# TGGT1_295110 Rhoptry protein ROP7 in Toxoplasma gondii

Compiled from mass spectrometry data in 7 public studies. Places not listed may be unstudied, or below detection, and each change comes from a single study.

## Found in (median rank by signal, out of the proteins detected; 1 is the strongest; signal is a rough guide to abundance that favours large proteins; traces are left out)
- tachyzoites — #66 of 4400 (3 studies, 36 to 200)
- cultured cells — #63 of 2600 (1 study)

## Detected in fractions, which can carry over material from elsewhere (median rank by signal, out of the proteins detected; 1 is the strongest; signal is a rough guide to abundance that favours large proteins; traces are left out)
- tachyzoites, ectosomes — #54 of 230 (1 study)
- tachyzoites, cytoskeleton — #120 of 980 (1 study)
- tachyzoites, exosomes — #78 of 320 (1 study)

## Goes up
- Toxoplasma gondii infection vs uninfected [cultured human cells]: quantified only in infected (n=6)